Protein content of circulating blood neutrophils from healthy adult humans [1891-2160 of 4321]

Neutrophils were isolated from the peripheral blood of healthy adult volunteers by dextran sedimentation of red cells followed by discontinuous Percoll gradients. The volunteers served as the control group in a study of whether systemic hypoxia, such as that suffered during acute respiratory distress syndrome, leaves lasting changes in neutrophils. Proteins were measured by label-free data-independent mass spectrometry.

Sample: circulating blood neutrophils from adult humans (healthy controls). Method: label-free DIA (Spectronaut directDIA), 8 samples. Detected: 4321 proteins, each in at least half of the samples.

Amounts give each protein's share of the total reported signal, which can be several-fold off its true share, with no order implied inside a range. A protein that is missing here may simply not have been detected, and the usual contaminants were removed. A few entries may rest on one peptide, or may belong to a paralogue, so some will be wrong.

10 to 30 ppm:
symbol	protein id	description
ACTR10	Q9NZ32	Actin-related protein 10
AIP	O00170	AH receptor-interacting protein
ARMT1	Q9H993	Damage-control phosphatase ARMT1
ASPM	Q8IZT6	Abnormal spindle-like microcephaly-associated protein
BCL2L13	Q9BXK5	Bcl-2-like protein 13
BCLAF1	Q9NYF8	Bcl-2-associated transcription factor 1
BTD	P43251	Biotinidase
CDK11B	P21127	Cyclin-dependent kinase 11B
CHMP3	Q9Y3E7	Charged multivesicular body protein 3
CLEC4D	Q8WXI8	C-type lectin domain family 4 member D
CPSF7	Q8N684	Cleavage and polyadenylation specificity factor subunit 7
CYB5R4	Q7L1T6	Cytochrome b5 reductase 4
DAPK2	Q9UIK4	Death-associated protein kinase 2
DDX23	Q9BUQ8	Probable ATP-dependent RNA helicase DDX23
DDX42	Q86XP3	ATP-dependent RNA helicase DDX42
EBP	Q15125	3-beta-hydroxysteroid-Delta(8),Delta(7)-isomerase
ECHDC1	Q9NTX5	Ethylmalonyl-CoA decarboxylase
EDF1	O60869	Endothelial differentiation-related factor 1
EXOC6	Q8TAG9	Exocyst complex component 6
FCSK	Q8N0W3	L-fucose kinase
FRYL	O94915	Protein furry homolog-like
GALC	P54803	Galactocerebrosidase
GHITM	Q9H3K2	Growth hormone-inducible transmembrane protein
GTPBP1	O00178	GTP-binding protein 1
IRAG2	Q12912	Inositol 1,4,5-triphosphate receptor associated 2
JUP	P14923	Junction plakoglobin
LACTB	P83111	Serine beta-lactamase-like protein LACTB, mitochondrial
LMNA	P02545	Prelamin-A/C
LSM8	O95777	U6 snRNA-associated Sm-like protein LSm8
MGAT1	P26572	Alpha-1,3-mannosyl-glycoprotein 2-beta-N-acetylglucosaminyltransferase
MRE11	P49959	Double-strand break repair protein MRE11
MYCBP2	O75592	E3 ubiquitin-protein ligase MYCBP2
NEK7	Q8TDX7	Serine/threonine-protein kinase Nek7
NOMO2	Q5JPE7	BOS complex subunit NOMO2
NRBP1	Q9UHY1	Nuclear receptor-binding protein
NUDT3	O95989	Diphosphoinositol polyphosphate phosphohydrolase 1
NUP133	Q8WUM0	Nuclear pore complex protein Nup133
NUP160	Q12769	Nuclear pore complex protein Nup160
OGFRL1	Q5TC84	Opioid growth factor receptor-like protein 1
PAPSS1	O43252	Bifunctional 3'-phosphoadenosine 5'-phosphosulfate synthase 1
PCNP	Q8WW12	PEST proteolytic signal-containing nuclear protein
PECR	Q9BY49	Peroxisomal trans-2-enoyl-CoA reductase
PITHD1	Q9GZP4	PITH domain-containing protein 1
POLR2B	P30876	DNA-directed RNA polymerase II subunit RPB2
PSMD10	O75832	26S proteasome non-ATPase regulatory subunit 10
RALA	P11233	Ras-related protein Ral-A
RMDN1	Q96DB5	Regulator of microtubule dynamics protein 1
RNPS1	Q15287	RNA-binding protein with serine-rich domain 1
RPL29	P47914	Large ribosomal subunit protein eL29
RPL35A	P18077	Large ribosomal subunit protein eL33
RPS15	P62841	Small ribosomal subunit protein uS19
SAMM50	Q9Y512	Sorting and assembly machinery component 50 homolog
SEC23IP	Q9Y6Y8	SEC23-interacting protein
SRSF10	O75494	Serine/arginine-rich splicing factor 10
SUCLA2	Q9P2R7	Succinate--CoA ligase [ADP-forming] subunit beta, mitochondrial
TCERG1	O14776	Transcription elongation regulator 1
TP53I3	Q53FA7	Quinone oxidoreductase PIG3
TXNDC12	O95881	Thioredoxin domain-containing protein 12
UBA2	Q9UBT2	SUMO-activating enzyme subunit 2
UBA3	Q8TBC4	NEDD8-activating enzyme E1 catalytic subunit
VPS28	Q9UK41	Vacuolar protein sorting-associated protein 28 homolog
VPS53	Q5VIR6	Vacuolar protein sorting-associated protein 53 homolog
WASH3P/WASH2P	C4AMC7	Putative WAS protein family homolog 3
WASHC2C	Q9Y4E1	WASH complex subunit 2C

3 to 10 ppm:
gene	accession	description
ACAD9	Q9H845	Complex I assembly factor ACAD9, mitochondrial
ACADSB	P45954	Short/branched chain specific acyl-CoA dehydrogenase, mitochondrial
ACOT9	Q9Y305	Acyl-coenzyme A thioesterase 9, mitochondrial
ACP2	P11117	Lysosomal acid phosphatase
ADPRS	Q9NX46	ADP-ribosylhydrolase ARH3
ADRM1	Q16186	Proteasomal ubiquitin receptor ADRM1
AGPAT2	O15120	1-acyl-sn-glycerol-3-phosphate acyltransferase beta
AK3	Q9UIJ7	GTP:AMP phosphotransferase AK3, mitochondrial
AKR1C1	Q04828	Aldo-keto reductase family 1 member C1
ANTXR2	P58335	Anthrax toxin receptor 2
ANXA13	P27216	Annexin A13
AP3S1	Q92572	AP-3 complex subunit sigma-1
ARFIP1	P53367	Arfaptin-1
ARHGAP18	Q8N392	Rho GTPase-activating protein 18
ARHGAP27	Q6ZUM4	Rho GTPase-activating protein 27
ARID3A	Q99856	AT-rich interactive domain-containing protein 3A
ATP5MK	Q96IX5	ATP synthase F(0) complex subunit k, mitochondrial
BAZ1B	Q9UIG0	Tyrosine-protein kinase BAZ1B
BNIP2	Q12982	BCL2/adenovirus E1B 19 kDa protein-interacting protein 2
CAMK1D	Q8IU85	Calcium/calmodulin-dependent protein kinase type 1D
CASP10	Q92851	Caspase-10
CBX5	P45973	Chromobox protein homolog 5
CD82	P27701	CD82 antigen
CDK5RAP3	Q96JB5	CDK5 regulatory subunit-associated protein 3
CHMP1A	Q9HD42	Charged multivesicular body protein 1a
CHMP6	Q96FZ7	Charged multivesicular body protein 6
CHORDC1	Q9UHD1	Cysteine and histidine-rich domain-containing protein 1
CHTOP	Q9Y3Y2	Chromatin target of PRMT1 protein
CIB1	Q99828	Calcium and integrin-binding protein 1
CISD2	Q8N5K1	CDGSH iron-sulfur domain-containing protein 2
CLEC5A	Q9NY25	C-type lectin domain family 5 member A
CLIP1	P30622	CAP-Gly domain-containing linker protein 1
CMAS	Q8NFW8	N-acylneuraminate cytidylyltransferase
CNIH4	Q9P003	Protein cornichon homolog 4
COPS3	Q9UNS2	COP9 signalosome complex subunit 3
COPS6	Q7L5N1	COP9 signalosome complex subunit 6
CREB1	P16220	Cyclic AMP-responsive element-binding protein 1
CRIP1	P50238	Cysteine-rich protein 1
CRYBG1	Q9Y4K1	Beta/gamma crystallin domain-containing protein 1
CSGALNACT2	Q8N6G5	Chondroitin sulfate N-acetylgalactosaminyltransferase 2
CSNK2A2	P19784	Casein kinase II subunit alpha'
CSTF2	P33240	Cleavage stimulation factor subunit 2
CTPS1	P17812	CTP synthase 1
CXorf38	Q8TB03	Uncharacterized protein CXorf38
DDAH2	O95865	Putative hydrolase DDAH2
DDX60L	Q5H9U9	Probable ATP-dependent RNA helicase DDX60-like
DEFA3	P59666	Neutrophil defensin 3
DENND4B	O75064	DENN domain-containing protein 4B
DENR	O43583	Density-regulated protein
DERL1	Q9BUN8	Derlin-1
DLAT	P10515	Dihydrolipoyllysine-residue acetyltransferase component of pyruvate dehydrogenase complex, mitochondrial
DNMT3A	Q9Y6K1	DNA (cytosine-5)-methyltransferase 3A
DOK1	Q99704	Docking protein 1
EEFSEC	P57772	Selenocysteine-specific elongation factor
EIF1AX	P47813	Eukaryotic translation initiation factor 1A, X-chromosomal
EIF3F	O00303	Eukaryotic translation initiation factor 3 subunit F
EIF3G	O75821	Eukaryotic translation initiation factor 3 subunit G
EIF3J	O75822	Eukaryotic translation initiation factor 3 subunit J
EIF4E	P06730	Eukaryotic translation initiation factor 4E
EIF4G1	Q04637	Eukaryotic translation initiation factor 4 gamma 1
ELOC	Q15369	Elongin-C
ELOVL5	Q9NYP7	Very long chain fatty acid elongase 5
EMD	P50402	Emerin
ENTPD1	P49961	Ectonucleoside triphosphate diphosphohydrolase 1
ETFDH	Q16134	Electron transfer flavoprotein-ubiquinone oxidoreductase, mitochondrial
EXOC1	Q9NV70	Exocyst complex component 1
F11R	Q9Y624	Junctional adhesion molecule A
FADD	Q13158	FAS-associated death domain protein
FAM114A2	Q9NRY5	Protein FAM114A2
FARSA	Q9Y285	Phenylalanine--tRNA ligase alpha subunit
FASN	P49327	Fatty acid synthase
FCGRT	P55899	IgG receptor FcRn large subunit p51
FGD4	Q96M96	FYVE, RhoGEF and PH domain-containing protein 4
FIS1	Q9Y3D6	Mitochondrial fission 1 protein
FN3KRP	Q9HA64	Ketosamine-3-kinase
FNTB	P49356	Protein farnesyltransferase subunit beta
GABPA	Q06546	GA-binding protein alpha chain
GAPDHS	O14556	Glyceraldehyde-3-phosphate dehydrogenase, testis-specific
GBA3	Q9H227	Cytosolic beta-glucosidase
GFPT1	Q06210	Glutamine--fructose-6-phosphate aminotransferase [isomerizing] 1
GLIPR1	P48060	Glioma pathogenesis-related protein 1
GLRX3	O76003	Glutaredoxin-3
GMPR2	Q9P2T1	GMP reductase 2
GPAA1	O43292	GPI-anchor transamidase component GPAA1
GPCPD1	Q9NPB8	Glycerophosphocholine phosphodiesterase GPCPD1
HACD4	Q5VWC8	Very-long-chain (3R)-3-hydroxyacyl-CoA dehydratase 4
HNRNPDL	O14979	Heterogeneous nuclear ribonucleoprotein D-like
HSPA4L	O95757	Heat shock 70 kDa protein 4L
IAH1	Q2TAA2	Isoamyl acetate-hydrolyzing esterase 1 homolog
IDH3A	P50213	Isocitrate dehydrogenase [NAD] subunit alpha, mitochondrial
IGHG2	P01859	Immunoglobulin heavy constant gamma 2
ILVBL	A1L0T0	2-hydroxyacyl-CoA lyase 2
ITCH	Q96J02	E3 ubiquitin-protein ligase Itchy homolog
ITM2B	Q9Y287	Integral membrane protein 2B
IVD	P26440	Isovaleryl-CoA dehydrogenase, mitochondrial
KPNA3	O00505	Importin subunit alpha-4
KPNA6	O60684	Importin subunit alpha-7
KRAS	P01116	GTPase KRas
LAIR1	Q6GTX8	Leukocyte-associated immunoglobulin-like receptor 1
LIG3	P49916	DNA ligase 3
LILRB3	O75022	Leukocyte immunoglobulin-like receptor subfamily B member 3
LRRC57	Q8N9N7	Leucine-rich repeat-containing protein 57
LRRFIP2	Q9Y608	Leucine-rich repeat flightless-interacting protein 2
LST1	O00453	Leukocyte-specific transcript 1 protein
LXN	Q9BS40	Latexin
LY75	O60449	Lymphocyte antigen 75
LYPLA2	O95372	Acyl-protein thioesterase 2
LZIC	Q8WZA0	Protein LZIC
MAFG	O15525	Transcription factor MafG
MAP3K2	Q9Y2U5	Mitogen-activated protein kinase kinase kinase 2
MAP7D1	Q3KQU3	MAP7 domain-containing protein 1
MAST3	O60307	Microtubule-associated serine/threonine-protein kinase 3
MBNL1	Q9NR56	Muscleblind-like protein 1
MBOAT2	Q6ZWT7	Membrane-bound glycerophospholipid O-acyltransferase 2
MICU1	Q9BPX6	Calcium uptake protein 1, mitochondrial
MOB4	Q9Y3A3	MOB-like protein phocein
MYH10	P35580	Myosin-10
NCBP1	Q09161	Nuclear cap-binding protein subunit 1
NDUFA13	Q9P0J0	NADH dehydrogenase [ubiquinone] 1 alpha subcomplex subunit 13
NDUFA4	O00483	Cytochrome c oxidase subunit NDUFA4
NDUFA8	P51970	NADH dehydrogenase [ubiquinone] 1 alpha subcomplex subunit 8
NDUFS3	O75489	NADH dehydrogenase [ubiquinone] iron-sulfur protein 3, mitochondrial
NECAP2	Q9NVZ3	Adaptin ear-binding coat-associated protein 2
NEDD4	P46934	E3 ubiquitin-protein ligase NEDD4
NEDD8	Q15843	Ubiquitin-like protein NEDD8
NKTR	P30414	NK-tumor recognition protein
NME2P1	O60361	Putative nucleoside diphosphate kinase
NPTN	Q9Y639	Neuroplastin
NUDC	Q9Y266	Nuclear migration protein nudC
NUDT19	A8MXV4	Acyl-coenzyme A diphosphatase NUDT19
NUDT2	P50583	Bis(5'-nucleosyl)-tetraphosphatase [asymmetrical]
NUP214	P35658	Nuclear pore complex protein Nup214
NUP54	Q7Z3B4	Nucleoporin p54
NUTF2	P61970	Nuclear transport factor 2
OGFR	Q9NZT2	Opioid growth factor receptor
OSBP	P22059	Oxysterol-binding protein 1
PDCD4	Q53EL6	Programmed cell death protein 4
PDPK1	O15530	3-phosphoinositide-dependent protein kinase 1
PEF1	Q9UBV8	Peflin
PEX11B	O96011	Peroxisomal membrane protein 11B
PFN3	P60673	Profilin-3
PI4KA	P42356	Phosphatidylinositol 4-kinase alpha
PIK3CG	P48736	Phosphatidylinositol 4,5-bisphosphate 3-kinase catalytic subunit gamma isoform
PITPNM1	O00562	Membrane-associated phosphatidylinositol transfer protein 1
PLEKHA2	Q9HB19	Pleckstrin homology domain-containing family A member 2
PPIL3	Q9H2H8	Peptidyl-prolyl cis-trans isomerase-like 3
PPP3CB	P16298	Serine/threonine-protein phosphatase 2B catalytic subunit beta isoform
PPP4C	P60510	Serine/threonine-protein phosphatase 4 catalytic subunit
PPP5C	P53041	Serine/threonine-protein phosphatase 5
PRKD2	Q9BZL6	Serine/threonine-protein kinase D2
PRPF6	O94906	Pre-mRNA-processing factor 6
PSMB6	P28072	Proteasome subunit beta type-6
PTDSS1	P48651	Phosphatidylserine synthase 1
PTPN23	Q9H3S7	Tyrosine-protein phosphatase non-receptor type 23
PTTG1IP	P53801	Pituitary tumor-transforming gene 1 protein-interacting protein
RAB33B	Q9H082	Ras-related protein Rab-33B
RAB9A	P51151	Ras-related protein Rab-9A
RAPGEF6	Q8TEU7	Rap guanine nucleotide exchange factor 6
RASA2	Q15283	Ras GTPase-activating protein 2
RASSF5	Q8WWW0	Ras association domain-containing protein 5
REL	Q04864	Proto-oncogene c-Rel
RPA3	P35244	Replication protein A 14 kDa subunit
RPL21	P46778	Large ribosomal subunit protein eL21
RPRD1B	Q9NQG5	Regulation of nuclear pre-mRNA domain-containing protein 1B
RPS26	P62854	Small ribosomal subunit protein eS26
RTCA	O00442	RNA 3'-terminal phosphate cyclase
SAP18	O00422	Histone deacetylase complex subunit SAP18
SCRN1	Q12765	Secernin-1
SCYL2	Q6P3W7	SCY1-like protein 2
SDF2L1	Q9HCN8	Stromal cell-derived factor 2-like protein 1
SEC16A	O15027	Protein transport protein Sec16A
SIN3A	Q96ST3	Paired amphipathic helix protein Sin3a
SLC25A10	Q9UBX3	Mitochondrial dicarboxylate carrier
SLC44A1	Q8WWI5	Choline transporter-like protein 1
SMARCA2	P51531	SWI/SNF-related matrix-associated actin-dependent regulator of chromatin subfamily A member 2
SMARCD2	Q92925	SWI/SNF-related matrix-associated actin-dependent regulator of chromatin subfamily D member 2
SNRNP40	Q96DI7	U5 small nuclear ribonucleoprotein 40 kDa protein
SRP68	Q9UHB9	Signal recognition particle subunit SRP68
SRP72	O76094	Signal recognition particle subunit SRP72
SRPK2	P78362	SRSF protein kinase 2
SSH3	Q8TE77	Protein phosphatase Slingshot homolog 3
STK24	Q9Y6E0	Serine/threonine-protein kinase 24
STX4	Q12846	Syntaxin-4
TBC1D15	Q8TC07	TBC1 domain family member 15
TLR8	Q9NR97	Toll-like receptor 8
TRADD	Q15628	Tumor necrosis factor receptor type 1-associated DEATH domain protein
TRAPPC1	Q9Y5R8	Trafficking protein particle complex subunit 1
TRAPPC11	Q7Z392	Trafficking protein particle complex subunit 11
TRAPPC5	Q8IUR0	Trafficking protein particle complex subunit 5
TRAPPC6B	Q86SZ2	Trafficking protein particle complex subunit 6B
TRAPPC8	Q9Y2L5	Trafficking protein particle complex subunit 8
TSC22D4	Q9Y3Q8	TSC22 domain family protein 4
UBA5	Q9GZZ9	Ubiquitin-like modifier-activating enzyme 5
UBE2V1	Q13404	Ubiquitin-conjugating enzyme E2 variant 1
UCHL3	P15374	Ubiquitin carboxyl-terminal hydrolase isozyme L3
UFM1	P61960	Ubiquitin-fold modifier 1
USP4	Q13107	Ubiquitin carboxyl-terminal hydrolase 4
UTRN	P46939	Utrophin
VAV3	Q9UKW4	Guanine nucleotide exchange factor VAV3
VPS13A	Q96RL7	Intermembrane lipid transfer protein VPS13A
VPS33B	Q9H267	Vacuolar protein sorting-associated protein 33B
WDR82	Q6UXN9	WD repeat-containing protein 82
ZC3HAV1	Q7Z2W4	Zinc finger CCCH-type antiviral protein 1
ZMPSTE24	O75844	CAAX prenyl protease 1 homolog
ZNF207	O43670	BUB3-interacting and GLEBS motif-containing protein ZNF207
ZZEF1	O43149	Zinc finger ZZ-type and EF-hand domain-containing protein 1